FA 24:0

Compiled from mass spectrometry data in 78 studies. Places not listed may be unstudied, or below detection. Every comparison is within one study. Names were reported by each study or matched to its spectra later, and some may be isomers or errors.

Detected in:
- blood plasma (Homo sapiens) | 14 studies
- blood serum (Homo sapiens) | 7 studies
- liver (Mus musculus) | 6 studies
- retina (Mus musculus) | 3 studies
- blood plasma (Mus musculus) | 3 studies
- blood serum (Mus musculus) | 3 studies
- Huh-7 Lok cells (Homo sapiens) | 2 studies
- umbilical cord blood plasma (Homo sapiens) | 2 studies
- ear skin (Mus musculus) | 2 studies
- kidney (Mus musculus) | 2 studies
- bone marrow-derived macrophages (Mus musculus) | 2 studies
- sciatic nerve (Mus musculus) | 2 studies
- basal ganglia (Mus musculus) | 2 studies
- cerebellum (Mus musculus) | 2 studies
- cerebral cortex (Mus musculus) | 2 studies
- hippocampus (Mus musculus) | 2 studies
- hypothalamus (Mus musculus) | 2 studies
- medulla (Mus musculus) | 2 studies
- midbrain (Mus musculus) | 2 studies
- olfactory bulb (Mus musculus) | 2 studies
- pons (Mus musculus) | 2 studies
- thalamus (Mus musculus) | 2 studies
- blood plasma (Rattus norvegicus) | 2 studies
- eggs (Aedes albopictus) | 1 study
- bulb (Allium sativum) | 1 study
- aerial parts (Arabidopsis thaliana) | 1 study
- shoot (Arabidopsis thaliana) | 1 study
- follicular fluid (Bos taurus) | 1 study
- milk (Bos taurus) | 1 study
- fruit (Fragaria x ananassa) | 1 study
- soymilk (Glycine max) | 1 study
- whole body (Haemonchus contortus) | 1 study
- HEK293 cells (Homo sapiens) | 1 study
- white adipose tissue (Homo sapiens) | 1 study
- Huh7 cells (Homo sapiens) | 1 study
- subcutaneous adipose tissue (Homo sapiens) | 1 study
- GSC 8-11 cells (Homo sapiens) | 1 study
- pancreatic cyst fluid (Homo sapiens) | 1 study
- skeletal muscle (Homo sapiens) | 1 study
- muscle (Homo sapiens) | 1 study
- liver (Homo sapiens) | 1 study
- urine (Homo sapiens) | 1 study
- jejunum lumen (Homo sapiens) | 1 study
- hepatocytes (Homo sapiens) | 1 study
- cord blood plasma (Homo sapiens) | 1 study
- intestinal lumen (Homo sapiens) | 1 study
- stool (Homo sapiens) | 1 study
- feces (Homo sapiens) | 1 study
- HCT116 spheroids (Homo sapiens) | 1 study
- HT-29 spheroids (Homo sapiens) | 1 study
- blood (Homo sapiens) | 1 study
- mammary epithelial stem-like cells (Homo sapiens) | 1 study
- leaf (Lactuca sativa) | 1 study
- fruit (Malus domestica) | 1 study
- adrenal gland (Mus musculus) | 1 study
- brain (Mus musculus) | 1 study
- brown adipose tissue (Mus musculus) | 1 study
- feces (Mus musculus) | 1 study
- small intestine (Mus musculus) | 1 study
- cecal contents (Mus musculus) | 1 study
- proximal small intestine (Mus musculus) | 1 study
- distal small intestine (Mus musculus) | 1 study
- peritoneal macrophages (Mus musculus) | 1 study
- gastric antrum (Mus musculus) | 1 study
- gastric corpus (Mus musculus) | 1 study
- dorsal root ganglion (Mus musculus) | 1 study
- epididymal adipose tissue (Mus musculus) | 1 study
- skeletal muscle (Mus musculus) | 1 study
- small intestine contents (Mus musculus) | 1 study
- lung airways (Mus musculus) | 1 study
- blood serum (Mus musculus with Toxoplasma gondii) | 1 study
- lung (Mus musculus) | 1 study
- lung (Mus musculus with Mycobacterium tuberculosis) | 1 study
- spleen (Myotis lucifugus) | 1 study
- spleen (Myotis lucifugus with Pseudogymnoascus destructans) | 1 study
- white adipose tissue (Myotis lucifugus) | 1 study
- leaf (Ocimum basilicum) | 1 study
- aerial parts (Oryza sativa) | 1 study
- distal colon (Rattus norvegicus) | 1 study
- colon (Rattus norvegicus) | 1 study
- intestinal neoplasm (Rattus norvegicus) | 1 study
- lung (Rattus norvegicus) | 1 study
- liver (Rattus norvegicus) | 1 study
- brown adipose tissue (Rattus norvegicus) | 1 study
- white adipose tissue (Rattus norvegicus) | 1 study
- kidney (Rattus norvegicus) | 1 study
- aerial parts (Solanum melongena) | 1 study
- optic tectum (Xenopus laevis) | 1 study

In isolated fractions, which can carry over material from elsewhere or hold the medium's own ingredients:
- culture medium (Cricetulus griseus) | 1 study
- gastric antrum, isolated glands (Mus musculus) | 1 study
- gastric corpus, isolated glands (Mus musculus) | 1 study
- gastrocnemius muscle, mitochondria (Rattus norvegicus) | 1 study

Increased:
- bone marrow-derived macrophages from C57BL/6J mice | TLR3 ligand (48 h) vs untreated, wild type | 1.6× (n=3)
- bone marrow-derived macrophages from C57BL/6J mice | TLR3 ligand (48 h) vs untreated | 1.7× (n=4)
- bone marrow-derived macrophages from C57BL/6J mice | TLR4 ligand (48 h) vs untreated | 1.5× (n=4)
- bone marrow-derived macrophages from C57BL/6J mice | TLR7 ligand (48 h) vs untreated | 1.6× (n=4)
- bone marrow-derived macrophages from C57BL/6J mice | TLR4 ligand (48 h) vs untreated, in MyD88 knockout | 1.8× (n=4)
- bone marrow-derived macrophages from C57BL/6J mice, wild-type | TLR3 ligand vs untreated | 1.9× (n=4)
- bone marrow-derived macrophages from C57BL/6J mice, wild-type | TLR4 ligand vs untreated | 2.1× (n=4)
- bone marrow-derived macrophages from C57BL/6J mice, wild-type | TLR4 ligand plus interferon-gamma vs untreated | 2× (n=4)
- bone marrow-derived macrophages from C57BL/6J mice, IFNAR knockout | TLR4 ligand plus interferon-gamma vs untreated, in IFNAR knockout cells | 1.7× (n=4)
- colon of rats | AOM vs control | 2.8× (n=3)
- human HCT 116 colon carcinoma cells | outer layer of 3D spheroid vs 2D monolayer | 3.6× (n=4)

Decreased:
- serum of 6-week-old female CB-17 SCID mice | high-fat diet vs normal diet | 1.8× (n=5)
- serum of adults with cholelithiasis vs serum of adults | cholelithiasis with Liver-Gallbladder Damp-Heat syndrome vs healthy | 1.5× (n=28)
- cerebral cortex of male and female C57BL/6NCrl mice | 16 weeks vs 3 weeks old | 1.8× (n=16)
- colon of rats | fish oil vs no fish oil, both with AOM | 1.8× (n=3)
- ear skin of mice at 10 weeks of age | Spade vs wild type at 10 weeks | 1.9× (n=3)

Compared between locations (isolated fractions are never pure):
- Mus musculus | bone marrow-derived macrophages vs resident peritoneal macrophages | 1.8× higher (n=6)
- Mus musculus | cerebellum vs cerebral cortex, both 16 weeks old | 1.6× lower (n=16)